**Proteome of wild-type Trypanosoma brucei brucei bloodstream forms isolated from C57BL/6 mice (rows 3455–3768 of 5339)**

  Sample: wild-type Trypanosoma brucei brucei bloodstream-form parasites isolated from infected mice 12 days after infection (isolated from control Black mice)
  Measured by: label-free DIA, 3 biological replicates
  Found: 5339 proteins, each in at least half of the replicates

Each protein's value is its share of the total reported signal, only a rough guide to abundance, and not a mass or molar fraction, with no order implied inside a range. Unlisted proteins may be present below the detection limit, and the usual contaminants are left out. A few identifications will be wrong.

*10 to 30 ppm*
  AI182371 – Expressed sequence AI182371 from Mus musculus
  C4bpa – C4b-binding protein from Mus musculus
  Cat – Catalase from Mus musculus
  F13b – Coagulation factor XIII B chain from Mus musculus
  Fbn1 – Fibrillin-1 from Mus musculus
  Ighv1-19 – Immunoglobulin heavy variable V1-19
  Ighv1-63 – Immunoglobulin heavy variable V1-63 from Mus musculus
  Igkv8-19 – Immunoglobulin kappa variable 8-19 from Mus musculus
  Ppbp – Chemokine subfamily B Cys-X-Cys from Mus musculus
  REL2 – RNA-editing ligase 2, mitochondrial from Trypanosoma brucei
  Tb05.5K5.100 – Uncharacterized protein from Trypanosoma brucei
  Tb11.v5.0164 – Trm112p-like protein, putative
  Tb11.v5.0194 – WD40 repeat-containing protein
  Tb11.v5.0213 – variant surface protein (VSG), putative from Trypanosoma brucei
  Tb11.v5.0233 – cyclic nucleotide-binding domain containing protein, putative
  Tb11.v5.0254 – pantothenate kinase subunit, putative
  Tb11.v5.0274 – CBF/Mak21 family, putative
  Tb11.v5.0289 – ubiquitin ligase, putative
  Tb11.v5.0357 – homocysteine S-methyltransferase, putative from Trypanosoma brucei
  Tb11.v5.0434 – kinesin, putative
  Tb11.v5.0456 – receptor-type adenylate cyclase GRESAG 4, putative
  Tb11.v5.0500 – 2-oxoisovalerate dehydrogenase alpha subunit, putative
  Tb11.v5.0507 – hypothetical protein, conserved
  Tb11.v5.0512 – Rtr1/RPAP2 family, putative
  Tb11.v5.0539 – Bardet-Biedl syndrome 4 protein, putative
  Tb11.v5.0792 – DNA polymerase theta (helicase domain only), putative
  Tb11.v5.0800 – retrotransposon hot spot (RHS) protein, putative
  Tb11.v5.0895 – hypothetical protein, conserved
  Tb927.1.1010 – E3 ubiquitin-protein ligase KCMF1, putative from Trypanosoma brucei
  Tb927.1.1170 – DNA-directed RNA polymerase 2, RPB12 subunit from Trypanosoma brucei
  Tb927.1.1220 – RWD domain-containing protein from Trypanosoma brucei
  Tb927.1.1550 – tubulin-tyrosine ligase, putative from Trypanosoma brucei
  Tb927.1.1620 – ATP-dependent DEAD/H RNA helicase, putative from Trypanosoma brucei
  Tb927.1.1910 – MORN repeat-containing protein from Trypanosoma brucei
  Tb927.1.1990 – Pre-mRNA-splicing factor 38, putative from Trypanosoma brucei
  Tb927.1.2190 – Raptor N-terminal CASPase like domain containing protein, putative from Trypanosoma brucei
  Tb927.1.3860 – Uncharacterized protein from Trypanosoma brucei
  Tb927.1.5170 – variant surface glycoprotein (VSG)-related, putative from Trypanosoma brucei
  Tb927.1.790 – Uncharacterized protein from Trypanosoma brucei
  Tb927.10.10420 – monothiol glutaredoxin, putative
  Tb927.10.10730 – RNA Interference Factor 5
  Tb927.10.10840 – Enriched in surface-labeled proteome protein 15
  Tb927.10.11450 – TFIIF-stimulated CTD phosphatase, putative
  Tb927.10.12230 – WD40 repeat-containing protein
  Tb927.10.13020 – Vacuolar protein sorting-associated protein 16 homolog, putative
  Tb927.10.13030 – cysteine peptidase, Clan CA, family C2, putative
  Tb927.10.13220 – cyclophilin type peptidyl-prolyl cis-trans isomerase, putative
  Tb927.10.13830 – Presequence translocase-associated motor 27
  Tb927.10.14000 – aconitase
  Tb927.10.14110 – 13 kDa deflagellation-inducible protein, putative
  Tb927.10.14660 – hypothetical protein, conserved
  Tb927.10.14720 – peroxin 13
  Tb927.10.14860 – NADH-ubiquinone oxidoreductase B14 subunit
  Tb927.10.14950 – Zinc finger CCCH domain-containing protein 40
  Tb927.10.15200 – Predicted coiled-coil domain-containing protein (DUF2360), putative
  Tb927.10.1540 – zinc finger protein family member, putative
  Tb927.10.2260 – Ubiquitin family, putative
  Tb927.10.2750 – deoxyhypusine synthase
  Tb927.10.330 – hypothetical protein, conserved
  Tb927.10.4000 – methylglutaconyl-CoA hydratase, mitochondrial precursor, putative
  Tb927.10.4220 – hypothetical protein, conserved
  Tb927.10.4290 – hypothetical protein, conserved
  Tb927.10.4660 – Transcription factor S-II (TFIIS), central domain containing protein, putative
  Tb927.10.4740 – nucleolar RNA-binding protein, putative
  Tb927.10.5510 – endonuclease/exonuclease/phosphatase, putative
  Tb927.10.5580 – hypothetical protein, conserved
  Tb927.10.5660 – heat shock protein, putative
  Tb927.10.5920 – hypothetical protein, conserved
  Tb927.10.7210 – Flagellum attachment zone protein 17
  Tb927.10.7360 – ATP-binding cassette protein, putative
  Tb927.10.7700 – ATP-binding cassette protein subfamily G
  Tb927.10.7760 – hypothetical protein, conserved
  Tb927.10.7780 – Mitogen-activated protein kinase KFR1
  Tb927.10.7910 – RNA-editing substrate binding complex protein RESC19
  Tb927.10.850 – hook complex protein, conserved
  Tb927.10.8590 – flagellum transition zone component
  Tb927.10.9120 – hypothetical protein, conserved
  Tb927.10.9130 – pre-mRNA splicing factor ATP-dependent RNA helicase, putative
  Tb927.10.940 – hypothetical protein, conserved
  Tb927.11.1050 – ribosome production factor 1, putative
  Tb927.11.10520 – kinetoplastid kinetochore protein 2
  Tb927.11.10730 – SWI/SNF-related helicase, putative
  Tb927.11.11200 – oligomeric golgi complex component 8, putative
  Tb927.11.11350 – ATPase, putative
  Tb927.11.11490 – 2,3-bisphosphoglycerate-independent phosphoglycerate mutase-like protein, putative
  Tb927.11.11810 – hypothetical protein, conserved
  Tb927.11.11880 – EF-hand domain-containing protein
  Tb927.11.12050 – tetratricopeptide repeat, putative
  Tb927.11.12250 – DNA replication licensing factor MCM4
  Tb927.11.12450 – Bardet-Biedl syndrome 8 protein
  Tb927.11.12970 – hypothetical protein, conserved
  Tb927.11.13010 – EF-hand domain pair, putative
  Tb927.11.13450 – hypothetical protein, conserved
  Tb927.11.13680 – hypothetical protein, conserved
  Tb927.11.13800 – hypothetical protein, conserved
  Tb927.11.13810 – ATP- dependent RNA helicase, putative
  Tb927.11.14520 – Polypeptide deformylase 1
  Tb927.11.14540 – hypothetical protein, conserved
  Tb927.11.14680 – phosphatidylinositol 3-related kinase, putative
  Tb927.11.14890 – DNA polymerase alpha/epsilon subunit B, putative
  Tb927.11.15310 – hypothetical protein, conserved
  Tb927.11.15690 – U5 snRNP-associated 102 kDa protein, putative
  Tb927.11.15740 – hypothetical protein, conserved
  Tb927.11.15940 – hypothetical protein, conserved
  Tb927.11.16330 – hypothetical protein, conserved
  Tb927.11.16370 – SHQ1 protein, putative
  Tb927.11.16490 – Methyltransferase-associated protein
  Tb927.11.1750 – hypothetical protein, conserved
  Tb927.11.2030 – hypothetical protein, conserved
  Tb927.11.2200 – DNA-directed RNA polymerase II, putative
  Tb927.11.2240 – hypothetical protein, conserved
  Tb927.11.2530 – Mitochondrial SSU ribosomal protein, putative
  Tb927.11.2590 – Flagellum attachment zone protein 12
  Tb927.11.2640 – Nucleolar protein 53
  Tb927.11.2940 – hypothetical protein, conserved
  Tb927.11.3190 – hypothetical protein, conserved
  Tb927.11.3370 – hypothetical protein
  Tb927.11.3450 – WD40 repeat-containing protein
  Tb927.11.4060 – leucine-rich repeat protein (LRRP), putative
  Tb927.11.4160 – predicted C2 domain protein
  Tb927.11.4260 – mitochondrial calcium uniporter
  Tb927.11.4690 – mitochondrial DNA polymerase I protein B
  Tb927.11.4960 – transcription elongation factor s-II, putative
  Tb927.11.5470 – hypothetical protein, conserved
  Tb927.11.5630 – hypothetical protein, conserved
  Tb927.11.5750 – SUMO-interacting motif-containing protein
  Tb927.11.580 – lipid-like atypical dual specificity phosphatase, putative
  Tb927.11.5880 – Mitoribosomal LSU assembly factor 23
  Tb927.11.620 – Regulatory-associated protein of TOR1
  Tb927.11.6360 – 60S ribosomal protein L24, putative
  Tb927.11.6690 – NEK family Serine/threonine-protein kinase, putative
  Tb927.11.6960 – ATG16/SAP18/CVT11/APG16, putative
  Tb927.11.6980 – Phosphoenolpyruvate carboxykinase, related
  Tb927.11.7570 – ATP-grasp domain containing protein, putative
  Tb927.11.7860 – DNA replication licensing factor MCM2
  Tb927.11.8190 – DNA repair protein RAD51
  Tb927.11.9190 – Serine/threonine-protein kinase VPS15
  Tb927.11.9230 – hypothetical protein, conserved
  Tb927.11.9240 – hypothetical protein, conserved
  Tb927.11.9600 – hypothetical protein, conserved
  Tb927.11.9810 – NUDIX hydrolase 3, putative
  Tb927.11.9960 – Protein of unknown function (DUF2870), putative
  Tb927.2.2260 – phosphatidylinositol kinase related protein, putative
  Tb927.2.2470 – Kinetoplastid RNA editing protein 1
  Tb927.2.4380 – NADH dehydrogenase (ubiquinone) 1 alpha subcomplex subunit, putative
  Tb927.2.5010 – Meiotic cell cortex C-terminal pleckstrin homology, putative
  Tb927.2.5120 – Vesicle-associated membrane protein 7
  Tb927.3.1230 – Dicer-like protein 2
  Tb927.3.1560 – TRF-Interacting Factor 2
  Tb927.3.1780 – U6 snRNA-associated Sm-like protein LSm8p
  Tb927.3.1830 – RMI1 domain-containing protein
  Tb927.3.1850 – CMGC/MAPK protein kinase, putative
  Tb927.3.1980 – hypothetical protein, conserved
  Tb927.3.2200 – TPR repeat, putative
  Tb927.3.2320 – COP9 signalosome complex subunit 2, putative
  Tb927.3.2430 – Alsin, putative
  Tb927.3.2660 – TatD related DNase, putative
  Tb927.3.3150 – hypothetical protein, conserved
  Tb927.3.3250 – hypothetical protein, conserved
  Tb927.3.3940 – RNA-binding protein, putative
  Tb927.3.4510 – hypothetical protein, conserved
  Tb927.3.4710 – Flagellum attachment zone protein 23
  Tb927.3.4860 – mitogen-activated protein kinase kinase 1
  Tb927.3.5280 – spliceosome-associated protein 49, putative
  Tb927.3.5330 – centaurin beta 5
  Tb927.3.5510 – IQ domain-containing protein, putative
  Tb927.3.5610 – Mitochondrial ribosomal protein L3
  Tb927.3.630 – hypothetical protein, conserved
  Tb927.3.740 – ZFP family member, putative
  Tb927.4.1150 – hypothetical protein, conserved
  Tb927.4.1290 – hypothetical protein, conserved
  Tb927.4.1360 – Glucose-6-phosphate 1-epimerase, putative
  Tb927.4.1460 – Zn-finger in ubiquitin-hydrolases and other protein, putative
  Tb927.4.1520 – Simiate family protein, putative
  Tb927.4.1940 – WD domain, G-beta repeat, putative
  Tb927.4.2620 – hypothetical protein, conserved
  Tb927.4.3410 – selenoprotein SelTryp
  Tb927.4.3680 – protein phosphatase 2C, putative
  Tb927.4.3900 – zinc finger protein, C2H2 type, putative
  Tb927.4.420 – phosphatidylinositol 4-kinase, putative, Phosphatidylinositol 3-kinase tor2
  Tb927.4.4250 – UDP-Gal or UDP-GlcNAc-dependent glycosyltransferase, putative
  Tb927.4.4300 – NADH dehydrogenase (ubiquinone) 1 beta subcomplex subunit, putative
  Tb927.4.460 – Alkylated DNA repair protein (alkB homolog), putative
  Tb927.4.4600 – mitochondrial ribosomal protein l43
  Tb927.4.540 – hypothetical protein, conserved
  Tb927.4.610 – PX domain containing protein, putative
  Tb927.4.850 – hypothetical protein, conserved
  Tb927.4.860 – hypothetical protein, conserved
  Tb927.4.980 – actin, putative
  Tb927.5.1010 – hypothetical protein, conserved
  Tb927.5.1020 – disulfide isomerase, putative
  Tb927.5.1340 – pre-mRNA splicing factor, putative
  Tb927.5.1560 – ATP-dependent DEAD/H RNA helicase, putative
  Tb927.5.2130 – Lariat debranching enzyme, C-terminal domain containing protein, putative
  Tb927.5.2150 – hypothetical protein, conserved
  Tb927.5.2890 – AAA domain (dynein-related subfamily)/von Willebrand factor type A domain containing protein, putative
  Tb927.5.3320 – Pseudokinase, putative
  Tb927.5.3410 – Mitochondrial ribosomal protein L9
  Tb927.5.3600 – ATP-dependent DEAD/H RNA helicase, putative
  Tb927.5.3880 – hypothetical protein, conserved
  Tb927.5.4090 – FGR1 oncogene partner-like protein
  Tb927.5.4270 – ATP-dependent DEAD/H RNA helicase, putative
  Tb927.5.4320 – Pre-mRNA polyadenylation factor FIP1
  Tb927.5.640 – neuraminidase, putative, trans-sialidase, putative
  Tb927.6.1110 – ubiquitin carboxyl-terminal hydrolase, putative, cysteine peptidase, Clan CA, family C19, putative
  Tb927.6.1200 – RNA-editing substrate binding complex protein RESC16
  Tb927.6.1440 – LSU ribosomal protein, mitochondrial, putative
  Tb927.6.1590 – conserved protein
  Tb927.6.1610 – ribosomal RNA adenine dimethylase family protein, conserved
  Tb927.6.2400 – Gamma-tubulin complex component 4
  Tb927.6.2440 – Mo25-like, putative
  Tb927.6.2560 – hypothetical protein, conserved
  Tb927.6.2770 – Vacuolar assembly protein vps41
  Tb927.6.2810 – ABC transporter, putative
  Tb927.6.2840 – Serine/threonine-protein kinase RIO2, putative
  Tb927.6.2970 – pseudouridine synthase A-like protein, putative
  Tb927.6.3280 – cyclosome subunit 1, putative
  Tb927.6.3600 – Mitoribosomal LSU assembly factor 24
  Tb927.6.3700 – peptidyl-tRNA hydrolase PTH2, putative
  Tb927.6.3930 – LSU ribosomal protein, mitochondrial, putative
  Tb927.6.4070 – hypothetical protein, conserved
  Tb927.6.4830 – MIZ/SP-RING zinc finger, putative
  Tb927.6.4960 – Zinc finger CCCH domain-containing protein 47
  Tb927.6.5010 – hypothetical protein, conserved
  Tb927.6.710 – dephospho-CoA kinase, putative
  Tb927.7.1190 – regulator of chromosome condensation, putative
  Tb927.7.1230 – hypothetical protein, conserved
  Tb927.7.1240 – Sphingosine kinase
  Tb927.7.1530 – 2OG-Fe(II) oxygenase superfamily, putative
  Tb927.7.1550
  Tb927.7.1710 – eukaryotic peptide chain release factor subunit 1, putative
  Tb927.7.2480 – Parvulin 42
  Tb927.7.2770 – hypothetical protein, conserved
  Tb927.7.2800 – Prp18 domain containing protein, putative
  Tb927.7.3000 – kinesin KINX1B
  Tb927.7.3360 – farnesyl pyrophosphate synthase
  Tb927.7.3460 – LSU ribosomal protein, mitochondrial, putative
  Tb927.7.3670 – TrkA-N domain containing protein, putative
  Tb927.7.3760 – phosphatidylserine synthase, putative
  Tb927.7.3790 – ras-like small GTPase, putative
  Tb927.7.3870 – hypothetical protein, conserved
  Tb927.7.3990 – mitochondrial DNA polymerase I protein C
  Tb927.7.4240 – hypothetical protein, conserved
  Tb927.7.450 – Golgi complex component 7 (COG7), putative
  Tb927.7.5090 – condensin complex subunit 2, putative
  Tb927.7.5330 – hypothetical protein, conserved
  Tb927.7.5600 – leucine-rich repeat protein (LRRP), putative
  Tb927.7.5690 – SUMO-interacting motif-containing protein
  Tb927.7.640 – hypothetical protein, conserved
  Tb927.7.6650 – Colon cancer-associated protein Mic1-like, putative
  Tb927.7.6800 – LSU ribosomal protein, mitochondrial, putative
  Tb927.7.7280 – RNA-binding protein, putative
  Tb927.7.800 – RNA-editing substrate binding complex protein RESC10
  Tb927.8.1120 – hypothetical protein, conserved
  Tb927.8.1370 – hypothetical protein, conserved
  Tb927.8.2220 – zinc finger protein, C3HC4 RING-type, putative
  Tb927.8.2310 – (H+)-ATPase G subunit, putative
  Tb927.8.2390 – hypothetical protein, conserved
  Tb927.8.2580 – exocyst complex component Sec10, putative
  Tb927.8.2690 – SET domain protein 21
  Tb927.8.2810 – 5'-3' exoribonuclease C
  Tb927.8.2970 – hypothetical protein, conserved
  Tb927.8.3370 – Ran-binding protein, putative
  Tb927.8.3610 – AKAP7 2'5' RNA ligase-like domain containing protein, putative
  Tb927.8.3860 – cytosolic iron-sulfur protein assembly 1
  Tb927.8.4250 – NADH dehydrogenase (ubiquinone) 1 alpha subcomplex subunit, putative
  Tb927.8.4410 – ARP2/3 complex subunit, putative
  Tb927.8.4510 – Nucleoside diphosphate kinase 4
  Tb927.8.4590 – hypothetical protein, conserved
  Tb927.8.4760 – kinetoplastid kinetochore protein 20
  Tb927.8.5490 – Nucleolar protein,Nop52, putative
  Tb927.8.550 – methionine-S-sulfoxide reductase, putative, peptide methionine sulfoxide reductase, putative, peptide Met(O) reductase, putative
  Tb927.8.560 – hypothetical protein, conserved
  Tb927.8.5650 – hypothetical protein, conserved
  Tb927.8.6210 – phosphatidylinositol 3-kinase, putative
  Tb927.8.6220 – Phosphorylated CTD interacting factor 1 WW domain containing protein, putative
  Tb927.8.6250 – Nucleoporin NUP76
  Tb927.8.6290 – hypothetical protein, conserved
  Tb927.8.6360 – SPRY domain containing protein, putative
  Tb927.8.6850 – Zinc finger, C3HC4 type (RING finger)/EF-hand domain pair, putative
  Tb927.8.6870 – hypothetical protein, conserved
  Tb927.8.7450 – myosin heavy chain kinase A, putative
  Tb927.8.7490 – symplekin
  Tb927.8.790 – hypothetical protein, conserved
  Tb927.8.8040 – ApaH-like phosphatase ALPH3, putative
  Tb927.8.8110 – hypothetical protein, conserved
  Tb927.9.10160 – MICOS complex subunit MIC60
  Tb927.9.10440 – DNA polymerase epsilon catalytic subunit, putative
  Tb927.9.10580 – 3-demethylubiquinone-9 3-methyltransferase, putative
  Tb927.9.10680 – RNA polymerase III RPC4, putative
  Tb927.9.10790 – hypothetical protein
  Tb927.9.10960 – ATP-dependent DEAD/H RNA helicase, putative
  Tb927.9.11040 – mitochondrial carrier protein
  Tb927.9.11870 – predicted zinc finger protein, zinc finger protein, putative
  Tb927.9.11890 – hypothetical protein, conserved
  Tb927.9.13130 – pseudouridine synthase, putative
  Tb927.9.13540 – hypothetical protein, conserved
  Tb927.9.14220 – metacaspase 5, putative
  Tb927.9.14230 – hypothetical protein, conserved
  Tb927.9.14260 – hypothetical protein, conserved
  Tb927.9.14410 – RNA 3'-terminal phosphate cyclase, putative
  Tb927.9.15010 – NADH dehydrogenase (ubiquinone) 1 beta subcomplex subunit, putative
  Tb927.9.15020 – hypothetical protein, conserved
  Tb927.9.15040 – DTW domain containing protein, putative
  Tb927.9.15060 – rRNA processing protein, putative
  Tb927.9.15400 – ankyrin-repeat protein, putative
  Tb927.9.2560 – TLC domain containing protein, putative
  Tb927.9.4300 – PRP3, putative
  Tb927.9.5380 – Rab-GTPase-TBC domain containing protein, putative
  Tb927.9.7710 – hypothetical protein, conserved
  Tb927.9.8290 – mitochondrial ribosomal protein l30
  Tb927.9.9080 – Present in the outer mitochondrial membrane proteome 5
  Tb927.9.9090 – WD domain, G-beta repeat, putative
  Tuba1b/Tuba1c – Tubulin alpha-1B chain from Mus musculus